## Putative haloacid dehalogenase-like hydrolase (BT_2542) in Bacteroides thetaiotaomicron [Q8A4Q5]

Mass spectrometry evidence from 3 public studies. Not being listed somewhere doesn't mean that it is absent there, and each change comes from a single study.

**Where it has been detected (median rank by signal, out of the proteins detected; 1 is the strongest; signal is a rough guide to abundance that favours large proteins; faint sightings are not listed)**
- cultured cells (Bacteroides thetaiotaomicron with Agathobacter rectalis) [#930 of 2000 (1 study)]
- cultured cells [#960 of 2000 (3 studies, 330 to 980)]

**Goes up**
- BT1221 (G6PDH) deletion vs wild type [whole cells of Bacteroides thetaiotaomicron VPI-5482]: 1.7x (n=6)

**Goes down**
- egg-white protein vs glucose as sole carbon source [Bacteroides thetaiotaomicron VPI-5482 cultures in minimal medium]: 1.9x (n=3)
- mucin vs glucose as sole carbon source [Bacteroides thetaiotaomicron VPI-5482 cultures in minimal medium]: 2.3x (n=3)
- soy protein vs glucose as sole carbon source [Bacteroides thetaiotaomicron VPI-5482 cultures in minimal medium]: 1.8x (n=3)